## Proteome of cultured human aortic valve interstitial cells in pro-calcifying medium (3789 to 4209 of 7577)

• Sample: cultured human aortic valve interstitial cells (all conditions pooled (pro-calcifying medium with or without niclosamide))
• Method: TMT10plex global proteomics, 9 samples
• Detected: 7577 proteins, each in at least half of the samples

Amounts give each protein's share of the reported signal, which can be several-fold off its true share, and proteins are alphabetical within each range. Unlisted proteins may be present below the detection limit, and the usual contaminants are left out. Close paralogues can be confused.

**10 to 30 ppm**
• ATP-binding cassette sub-family A member 6 (ABCA6)
• ATP-binding cassette sub-family B member 10, mitochondrial (ABCB10)
• Putative protein-lysine deacylase ABHD14B (ABHD14B)
• Monoacylglycerol lipase ABHD6 (ABHD6)
• 2-aminoethanethiol dioxygenase (ADO)
• Adenylosuccinate lyase (ADSL)
• AF4/FMR2 family member 4 (AFF4)
• Protein argonaute-2 (AGO2)
• Aryl hydrocarbon receptor (AHR)
• Ferroptosis suppressor protein 1 (AIFM2)
• Aldo-keto reductase family 1 member D1 (AKR1D1)
• Proline-rich AKT1 substrate 1 (AKT1S1)
• Anaphase-promoting complex subunit 2 (ANAPC2)
• Mineralization regulator ANKH (ANKH)
• Ankyrin repeat domain-containing protein 13A (ANKRD13A)
• Apolipoprotein E (APOE)
• DCC-interacting protein 13-alpha (APPL1)
• Arf-GAP with Rho-GAP domain, ANK repeat and PH domain-containing protein 1 (ARAP1)
• ADP-ribosylation factor GTPase-activating protein 1 (ARFGAP1)
• Rho GTPase-activating protein 10 (ARHGAP10)
• Rho GTPase-activating protein 17 (ARHGAP17)
• Rho GTPase-activating protein 23 (ARHGAP23)
• Protein ARMCX6 (ARMCX6)
• Activating signal cointegrator 1 complex subunit 2 (ASCC2)
• Cyclic AMP-dependent transcription factor ATF-7 (ATF7)
• Ubiquitin-like modifier-activating enzyme ATG7 (ATG7)
• Renin receptor (ATP6AP2)
• ATP synthase mitochondrial F1 complex assembly factor 1 (ATPAF1)
• All-trans retinoic acid-induced differentiation factor (ATRAID)
• Beta-secretase 2 (BACE2)
• Basal cell adhesion molecule (BCAM)
• Beclin-1 (BECN1)
• Protein bicaudal C homolog 1 (BICC1)
• Biogenesis of lysosome-related organelles complex 1 subunit 5 (BLOC1S5)
• Bone morphogenetic protein receptor type-2 (BMPR2)
• Nucleosome-remodeling factor subunit BPTF (BPTF)
• Bromodomain-containing protein 2 (BRD2)
• UPF0696 protein C11orf68 (C11orf68)
• Protein Njmu-R1 (C17orf75)
• C1GALT1-specific chaperone 1 (C1GALT1C1)
• Complement C1s subcomponent (C1S)
• C2 domain-containing protein 5 (C2CD5)
• UPF0488 protein C8orf33 (C8orf33)
• UPF0598 protein C8orf82 (C8orf82)
• Calcium homeostasis modulator protein 5 (CALHM5)
• Calcium/calmodulin-dependent protein kinase type II subunit gamma (CAMK2G)
• Guided entry of tail-anchored proteins factor CAMLG (CAMLG)
• Calmodulin-regulated spectrin-associated protein 2 (CAMSAP2)
• Macrophage-capping protein (CAPG)
• Calcyphosin (CAPS)
• Caspase-1 (CASP1)
• Coiled-coil domain-containing protein 134 (CCDC134)
• G1/S-specific cyclin-D1 (CCND1)
• Cyclin-K (CCNK)
• CD2 antigen cytoplasmic tail-binding protein 2 (CD2BP2)
• Cell division cycle protein 16 homolog (CDC16)
• Cell division cycle protein 23 homolog (CDC23)
• Cdc42 effector protein 4 (CDC42EP4)
• Cyclin-dependent kinase 13 (CDK13)
• CDK5 regulatory subunit-associated protein 2 (CDK5RAP2)
• Threonylcarbamoyladenosine tRNA methylthiotransferase (CDKAL1)
• Major centromere autoantigen B (CENPB)
• Centrosomal protein of 131 kDa (CEP131)
• Centrosomal protein of 162 kDa (CEP162)
• Choline/ethanolaminephosphotransferase 1 (CEPT1)
• Coiled-coil-helix-coiled-coil-helix domain-containing protein 2 (CHCHD2/CHCHD2P9)
• Rab proteins geranylgeranyltransferase component A 1 (CHM)
• Charged multivesicular body protein 5 (CHMP5)
• Carbohydrate sulfotransferase 14 (CHST14)
• Anamorsin (CIAPIN1)
• Calsyntenin-1 (CLSTN1)
• Clustered mitochondria protein homolog (CLUH)
• Citramalyl-CoA lyase, mitochondrial (CLYBL)
• Cap-specific mRNA (nucleoside-2'-O-)-methyltransferase 1 (CMTR1)
• Conserved oligomeric Golgi complex subunit 2 (COG2)
• Conserved oligomeric Golgi complex subunit 7 (COG7)
• Collagen alpha-2(XI) chain (COL11A2)
• Collagen alpha-1(XVI) chain (COL16A1)
• COMM domain-containing protein 2 (COMMD2)
• COMM domain-containing protein 3 (COMMD3)
• COMM domain-containing protein 9 (COMMD9)
• Cytochrome c oxidase subunit 7B, mitochondrial (COX7B)
• Protein cereblon (CRBN)
• Crk-like protein (CRKL)
• Chondroitin sulfate N-acetylgalactosaminyltransferase 2 (CSGALNACT2)
• Cleavage stimulation factor subunit 1 (CSTF1)
• Cleavage stimulation factor subunit 2 tau variant (CSTF2T)
• CBP80/20-dependent translation initiation factor (CTIF)
• Dipeptidyl peptidase 1 (CTSC)
• Pre-mRNA-splicing factor CWC22 homolog (CWC22)
• Transmembrane ascorbate-dependent reductase CYB561 (CYB561)
• Cysteine and histidine-rich protein 1 (CYHR1)
• Ubiquitin carboxyl-terminal hydrolase CYLD (CYLD)
• Cytohesin-3 (CYTH3)
• DDB1- and CUL4-associated factor 1 (DCAF1)
• DCN1-like protein 1 (DCUN1D1)
• D-aspartate oxidase (DDO)
• Probable ATP-dependent RNA helicase DDX10 (DDX10)
• Probable ATP-dependent RNA helicase DDX28 (DDX28)
• Probable ATP-dependent RNA helicase DDX60 (DDX60)
• ATP-dependent RNA helicase DHX8 (DHX8)
• Exosome complex exonuclease RRP44 (DIS3)
• DIS3-like exonuclease 2 (DIS3L2)
• DmX-like protein 1 (DMXL1)
• Cytoplasmic dynein 2 heavy chain 1 (DYNC2H1)
• Dynein light chain roadblock-type 1 (DYNLRB1/DYNLRB2)
• Extracellular matrix protein 1 (ECM1)
• ER degradation-enhancing alpha-mannosidase-like protein 2 (EDEM2)
• Selenocysteine-specific elongation factor (EEFSEC)
• EF-hand domain-containing protein D2 (EFHD2)
• Eukaryotic translation initiation factor 1 (EIF1/EIF1B)
• Eukaryotic translation initiation factor 4E type 2 (EIF4E2)
• Eukaryotic translation initiation factor 6 (EIF6)
• Elongin-C (ELOC)
• Very long chain fatty acid elongase 5 (ELOVL5)
• ER membrane protein complex subunit 10 (EMC10)
• ER membrane protein complex subunit 4 (EMC4)
• Endonuclease G, mitochondrial (ENDOG)
• Enolase-phosphatase E1 (ENOPH1)
• Ergosterol biosynthetic protein 28 homolog (ERG28)
• Junctional adhesion molecule A (F11R)
• Fatty acid desaturase 3 (FADS3)
• Protein FAM50A (FAM50A)
• Protein FAM91A1 (FAM91A1)
• Fatty acyl-CoA reductase 1 (FAR1)
• F-box only protein 22 (FBXO22)
• IgG receptor FcRn large subunit p51 (FCGRT)
• Tyrosine-protein kinase Fer (FER)
• FHF complex subunit HOOK interacting protein 2A (FHIP2A)
• FAD synthase (FLAD1)
• Protein FMC1 homolog (FMC1)
• Fructosamine-3-kinase (FN3K)
• Focadhesin (FOCAD)
• FAD-dependent oxidoreductase domain-containing protein 1 (FOXRED1)
• Glutamate--cysteine ligase catalytic subunit (GCLC)
• Geranylgeranyl pyrophosphate synthase (GGPS1)
• Glucose-induced degradation protein 8 homolog (GID8)
• Glycosylated lysosomal membrane protein (GLMP)
• Glutaredoxin-1 (GLRX)
• Guanine nucleotide-binding protein subunit beta-4 (GNB4)
• N-acetylglucosamine-1-phosphotransferase subunits alpha/beta (GNPTAB)
• G-patch domain and KOW motifs-containing protein (GPKOW)
• GRAM domain-containing protein 2B (GRAMD2B)
• Glutathione S-transferase theta-2 (GSTT2/GSTT2B)
• General transcription factor IIH subunit 2-like protein (GTF2H2C/GTF2H2)
• General transcription factor 3C polypeptide 3 (GTF3C3)
• GTP-binding protein 1 (GTPBP1)
• Translation factor GUF1, mitochondrial (GUF1)
• Factor VII-activating protease (HABP2)
• Hyaluronan and proteoglycan link protein 3 (HAPLN3)
• HCLS1-associated protein X-1 (HAX1)
• Haloacid dehalogenase-like hydrolase domain-containing protein 3 (HDHD3)
• Protein HEXIM1 (HEXIM1)
• BLOC-2 complex member HPS6 (HPS6)
• 3-keto-steroid reductase/17-beta-hydroxysteroid dehydrogenase 7 (HSD17B7)
• Heat shock 70 kDa protein 14 (HSPA14)
• Immediate early response 3-interacting protein 1 (IER3IP1)
• Interferon gamma receptor 1 (IFNGR1)
• Immunoglobulin-binding protein 1 (IGBP1)
• Interleukin-17 receptor A (IL17RA)
• Integrin-linked kinase-associated serine/threonine phosphatase 2C (ILKAP)
• Integrator complex subunit 13 (INTS13)
• Integrator complex subunit 3 (INTS3)
• Importin-4 (IPO4)
• Interleukin-1 receptor-associated kinase 4 (IRAK4)
• Isochorismatase domain-containing protein 2 (ISOC2)
• Pre-mRNA-splicing factor ISY1 homolog (ISY1)
• Katanin p60 ATPase-containing subunit A-like 1 (KATNAL1)
• BTB/POZ domain-containing protein KCTD12 (KCTD12)
• Kinesin-like protein KIF1B (KIF1B)
• Kin of IRRE-like protein 1 (KIRREL1)
• Importin subunit alpha-4 (KPNA3)
• GTPase KRas (KRAS)
• Endoribonuclease LACTB2 (LACTB2)
• La-related protein 4 (LARP4)
• RNA polymerase-associated protein LEO1 (LEO1)
• DNA ligase 4 (LIG4)
• LIM and senescent cell antigen-like-containing domain protein 4 (LIMS4/LIMS3)
• Lethal(2) giant larvae protein homolog 1 (LLGL1)
• Lysyl oxidase homolog 4 (LOXL4)
• Lipopolysaccharide-responsive and beige-like anchor protein (LRBA)
• U6 snRNA-associated Sm-like protein LSm3 (LSM3)
• Leukotriene C4 synthase (LTC4S)
• E3 ubiquitin-protein ligase listerin (LTN1)
• Putative RNA-binding protein Luc7-like 1 (LUC7L)
• Acyl-protein thioesterase 1 (LYPLA1)
• LYR motif-containing protein 4 (LYRM4)
• Protein LZIC (LZIC)
• Mitogen-activated protein kinase 9 (MAPK9)
• MAP kinase-activated protein kinase 2 (MAPKAPK2)
• MARVEL domain-containing protein 1 (MARVELD1)
• Methyl-CpG-binding domain protein 2 (MBD2)
• DNA replication licensing factor MCM3 (MCM3)
• DNA replication licensing factor MCM4 (MCM4)
• Mapk-regulated corepressor-interacting protein 1 (MCRIP1)
• Mediator of RNA polymerase II transcription subunit 1 (MED1)
• Mediator of RNA polymerase II transcription subunit 12 (MED12)
• N(6)-adenosine-methyltransferase catalytic subunit METTL3 (METTL3)
• Lysosomal dipeptide transporter MFSD1 (MFSD1)
• E3 ubiquitin-protein ligase MGRN1 (MGRN1)
• Calcium uptake protein 2, mitochondrial (MICU2)
• Calcium uptake protein 3, mitochondrial (MICU3)
• Protein MIX23 (MIX23)
• Proliferation marker protein Ki-67 (MKI67)
• M-phase phosphoprotein 6 (MPHOSPH6)
• Mpv17-like protein 2 (MPV17L2)
• Methylthioribose-1-phosphate isomerase (MRI1)
• Large ribosomal subunit protein uL18m (MRPL18)
• Large ribosomal subunit protein bL34m (MRPL34)
• Large ribosomal subunit protein mL50 (MRPL50)
• Small ribosomal subunit protein uS14m (MRPS14)
• Small ribosomal subunit protein mS40 (MRPS18B)
• Methionine-R-sulfoxide reductase B3 (MSRB3)
• NADH-ubiquinone oxidoreductase chain 2 (MT-ND2)
• Phosphatidylinositol-3,5-bisphosphate 3-phosphatase MTMR6 (MTMR6)
• SH2/SH3 adapter protein NCK1 (NCK1)
• Protein NDRG1 (NDRG1)
• NADH dehydrogenase [ubiquinone] 1 beta subcomplex subunit 1 (NDUFB1)
• NADH dehydrogenase [ubiquinone] flavoprotein 3, mitochondrial (NDUFV3)
• Negative elongation factor A (NELFA)
• Nuclear factor 1 X-type (NFIX)
• Nuclear factor related to kappa-B-binding protein (NFRKB)
• Transcriptional repressor NF-X1 (NFX1)
• Peptide-N(4)-(N-acetyl-beta-glucosaminyl)asparagine amidase (NGLY1)
• NHS-like protein 3 (NHSL3)
• Probable aminopeptidase NPEPL1 (NPEPL1)
• Nuclear receptor-binding protein (NRBP1)
• Cytosolic 5'-nucleotidase 3A (NT5C3A)
• Iron-sulfur cluster transfer protein NUBPL (NUBPL)
• NudC domain-containing protein 3 (NUDCD3)
• Overexpressed in colon carcinoma 1 protein (OCC1)
• Partitioning defective 3 homolog B (PARD3B)
• Protein mono-ADP-ribosyltransferase PARP10 (PARP10)
• Probable proline--tRNA ligase, mitochondrial (PARS2)
• PCI domain-containing protein 2 (PCID2)
• Procollagen C-endopeptidase enhancer 2 (PCOLCE2)
• Myomegalin (PDE4DIP)
• [Pyruvate dehydrogenase (acetyl-transferring)] kinase isozyme 1, mitochondrial (PDK1)
• PDZ and LIM domain protein 4 (PDLIM4)
• 3-phosphoinositide-dependent protein kinase 1 (PDPK1/PDPK2P)
• Protein PET100 homolog, mitochondrial (PET100)
• Peroxisomal ATPase PEX6 (PEX6)
• Phosphoglucomutase-like protein 5 (PGM5)
• PIH1 domain-containing protein 1 (PIH1D1)
• Peptidyl-prolyl cis-trans isomerase NIMA-interacting 1 (PIN1)
• Putative PIP5K1A and PSMD4-like protein (PIPSL/PIP5K1A)
• DNA polymerase subunit gamma-1 (POLG)
• DNA-directed RNA polymerase III subunit RPC1 (POLR3A)
• Protein O-linked-mannose beta-1,4-N-acetylglucosaminyltransferase 2 (POMGNT2)
• Phosphopantothenate--cysteine ligase (PPCS)
• Periphilin-1 (PPHLN1)
• Peptidyl-prolyl cis-trans isomerase-like 3 (PPIL3)
• Peptidyl-prolyl cis-trans isomerase-like 4 (PPIL4)
• Inositol hexakisphosphate and diphosphoinositol-pentakisphosphate kinase 2 (PPIP5K2)
• Protein phosphatase 1A (PPM1A)
• Protein phosphatase 1H (PPM1H)
• Serine/threonine-protein phosphatase 2A 56 kDa regulatory subunit epsilon isoform (PPP2R5E)
• Serine/threonine-protein phosphatase 4 regulatory subunit 2 (PPP4R2)
• Phosphoribosyl pyrophosphate synthase-associated protein 2 (PRPSAP2)
• Prostaglandin-H2 D-isomerase (PTGDS)
• Prostaglandin G/H synthase 1 (PTGS1)
• Tyrosine-protein phosphatase non-receptor type 12 (PTPN12)
• Receptor-type tyrosine-protein phosphatase F (PTPRF)
• Receptor-type tyrosine-protein phosphatase kappa (PTPRK)
• Putative peptidyl-tRNA hydrolase PTRHD1 (PTRHD1)
• Pumilio homolog 1 (PUM1)
• Ras-related protein Rab-24 (RAB24)
• Ras-related protein Rab-4A (RAB4A)
• Ras-related protein Rab-4B (RAB4B)
• Ras-related protein Rab-6B (RAB6B)
• Ras-related protein Rab-7b (RAB7B)
• Rab GTPase-activating protein 1-like (RABGAP1L)
• Rab-like protein 3 (RABL3)
• RAF proto-oncogene serine/threonine-protein kinase (RAF1)
• Ran-binding protein 9 (RANBP9)
• Ras GTPase-activating protein 1 (RASA1)
• Ras GTPase-activating protein 4 (RASA4/RASA4B)
• Ribonucleoprotein PTB-binding 1 (RAVER1)
• Retinoblastoma-binding protein 5 (RBBP5)
• RanBP-type and C3HC4-type zinc finger-containing protein 1 (RBCK1)
• RNA binding protein fox-1 homolog 2 (RBFOX2/RBFOX1)
• RNA-binding protein 3 (RBM3)
• RNA-binding protein 45 (RBM45)
• RNA-binding protein 5 (RBM5)
• RNA-binding protein 8A (RBM8A)
• RNA-binding motif, single-stranded-interacting protein 1 (RBMS1)
• E3 ubiquitin-protein ligase RBX1 (RBX1)
• Roquin-1 (RC3H1)
• Retinol dehydrogenase 13 (RDH13)
• Receptor expression-enhancing protein 3 (REEP3)
• RELT-like protein 1 (RELL1)
• Replication factor C subunit 4 (RFC4)
• Man(5)GlcNAc(2)-PP-dolichol translocation protein RFT1 (RFT1)
• Telomere-associated protein RIF1 (RIF1)
• E3 ubiquitin-protein ligase RING1 (RING1)
• Ribosomal oxygenase 1 (RIOX1)
• E3 ubiquitin-protein ligase RNF14 (RNF14)
• E3 ubiquitin-protein ligase RNF149 (RNF149)
• E3 ubiquitin-protein ligase RNF170 (RNF170)
• RING finger protein 214 (RNF214)
• E3 ubiquitin-protein ligase RNF31 (RNF31)
• Ribosomal protein S6 kinase beta-1 (RPS6KB1)
• Ribosomal RNA-processing protein 7 homolog A (RRP7A)
• Reticulon-2 (RTN2)
• Sterile alpha motif domain-containing protein 9 (SAMD9)
• NAD(+) hydrolase SARM1 (SARM1)
• SAM and SH3 domain-containing protein 1 (SASH1)
• Myotubularin-related protein 13 (SBF2)
• Syndecan-2 (SDC2)
• Epimerase family protein SDR39U1 (SDR39U1)
• Vesicle-trafficking protein SEC22a (SEC22A)
• Selenoprotein F (SELENOF)
• Small EDRK-rich factor 2 (SERF2)
• Plasminogen activator inhibitor 2 (SERPINB2)
• Plasma protease C1 inhibitor (SERPING1)
• SEC14 domain and spectrin repeat-containing protein 1 (SESTD1)
• Actin-histidine N-methyltransferase (SETD3)
• Probable helicase senataxin (SETX)
• Splicing factor, suppressor of white-apricot homolog (SFSWAP)
• Vesicle transport protein SFT2B (SFT2D2)
• Sideroflexin-4 (SFXN4)
• Endophilin-B2 (SH3GLB2)
• NAD-dependent protein deacetylase sirtuin-2 (SIRT2)
• SLAIN motif-containing protein 2 (SLAIN2)
• Large neutral amino acids transporter small subunit 1 (SLC7A5)
• Slit homolog 2 protein (SLIT2)
• Pre-mRNA-splicing factor SLU7 (SLU7)
• Mothers against decapentaplegic homolog 2 (SMAD2)
• Synaptosomal-associated protein 29 (SNAP29)
• Sorting nexin-19 (SNX19)
• Sorting nexin-27 (SNX27)
• Sorting nexin-8 (SNX8)
• Spermatogenesis-associated serine-rich protein 2 (SPATS2)
• SLIT-ROBO Rho GTPase-activating protein 2 (SRGAP2/SRGAP2B/SRGAP2C)
• Sushi repeat-containing protein SRPX (SRPX)
• Sushi repeat-containing protein SRPX2 (SRPX2)
• Protein phosphatase Slingshot homolog 1 (SSH1)
• Cohesin subunit SA-1 (STAG1)
• Signal transducing adapter molecule 2 (STAM2)
• STARD3 N-terminal-like protein (STARD3NL)
• Serine/threonine-protein kinase 25 (STK25)
• Syntaxin-17 (STX17)
• SURP and G-patch domain-containing protein 1 (SUGP1)
• Transcription initiation factor TFIID subunit 1 (TAF1/TAF1L)
• Tapasin-related protein (TAPBPL)
• TBC1 domain family member 17 (TBC1D17)
• Transcription elongation factor A protein-like 4 (TCEAL4)
• Tissue factor pathway inhibitor (TFPI)
• Thrombospondin-3 (THBS3)
• Threonine synthase-like 1 (THNSL1)
• THO complex subunit 6 (THOC6)
• Mitochondrial import inner membrane translocase subunit Tim10 (TIMM10)
• Mitochondrial import inner membrane translocase subunit Tim17-B (TIMM17B)
• TIP41-like protein (TIPRL)
• TLC domain-containing protein 3A (TLCD3A)
• Protein kish-B (TMEM167B)
• Transmembrane protein 205 (TMEM205)
• Transmembrane protein 230 (TMEM230)
• Membralin (TMEM259)
• Transmembrane protein 263 (TMEM263)
• Transmembrane protein 59 (TMEM59)
• Transmembrane protein 9B (TMEM9B)
• Transportin-3 (TNPO3)
• Trinucleotide repeat-containing gene 6B protein (TNRC6B)
• Mitochondrial import receptor subunit TOM5 homolog (TOMM5)
• Apoptosis-stimulating of p53 protein 2 (TP53BP2)
• EKC/KEOPS complex subunit TP53RK (TP53RK)
• Tripartite motif-containing protein 3 (TRIM3)
• tRNA (guanine(26)-N(2))-dimethyltransferase (TRMT1)
• Transient receptor potential cation channel subfamily V member 6 (TRPV6)
• Pseudouridylate synthase TRUB1 (TRUB1)
• Tuberin (TSC2)
• TSC22 domain family protein 1 (TSC22D1)
• U5 small nuclear ribonucleoprotein TSSC4 (TSSC4)
• Tetratricopeptide repeat protein 38 (TTC38)
• Tubulin alpha-1C chain (TUBA1C)
• Gamma-tubulin complex component 2 (TUBGCP2)
• Terminal uridylyltransferase 7 (TUT7)
• Gamma-taxilin (TXLNG)
• Thioredoxin-like protein 4A (TXNL4A)
• Ubiquitin conjugation factor E4 B (UBE4B)
• Ubiquitin-like protein 4A (UBL4A)
• E3 ubiquitin-protein ligase UBR3 (UBR3)
• UBX domain-containing protein 6 (UBXN6)
• Protein unc-13 homolog B (UNC13B)
• Uracil-DNA glycosylase (UNG)
• Unhealthy ribosome biogenesis protein 2 homolog (URB2)
• Upstream stimulatory factor 2 (USF2)
• Ubiquitin carboxyl-terminal hydrolase 24 (USP24)
• Ubiquitin carboxyl-terminal hydrolase 34 (USP34)
• Ubiquitin carboxyl-terminal hydrolase 4 (USP4)
• Ubiquitin carboxyl-terminal hydrolase 47 (USP47)
• Guanine nucleotide exchange factor VAV2 (VAV2)
• Spermatogenesis-defective protein 39 homolog (VIPAS39)
• Vacuolar ATPase assembly integral membrane protein VMA21 (VMA21)
• Serine/threonine-protein kinase VRK2 (VRK2)
• WD repeat and FYVE domain-containing protein 3 (WDFY3)
• WD repeat-containing protein 13 (WDR13)
• WD repeat-containing protein 55 (WDR55)
• WD repeat-containing protein 70 (WDR70)
• WD repeat-containing protein 74 (WDR74)
• WD repeat-containing protein 81 (WDR81)
• WD repeat-containing protein 91 (WDR91)
• WD repeat domain phosphoinositide-interacting protein 2 (WIPI2)
• ATPase WRNIP1 (WRNIP1)
• Pre-mRNA-splicing regulator WTAP (WTAP)
• DNA repair protein complementing XP-C cells (XPC)
• Exportin-5 (XPO5)
• 5'-3' exoribonuclease 1 (XRN1)
• Protein YIF1B (YIF1B)
• 3'-5' RNA helicase YTHDC2 (YTHDC2)
• Zinc finger CCCH domain-containing protein 14 (ZC3H14)
• Zinc finger CCCH domain-containing protein 7A (ZC3H7A)
• Zinc finger CCHC domain-containing protein 24 (ZCCHC24)
• Zinc finger FYVE domain-containing protein 21 (ZFYVE21)
• Zinc finger FYVE domain-containing protein 26 (ZFYVE26)
• Zinc fingers and homeoboxes protein 2 (ZHX2)
• MYND-type zinc finger-containing chromatin reader ZMYND8 (ZMYND8)
• Zinc finger protein 512B (ZNF512B)
• Zinc finger protein 687 (ZNF687)
• Zinc finger protein ZPR1 (ZPR1)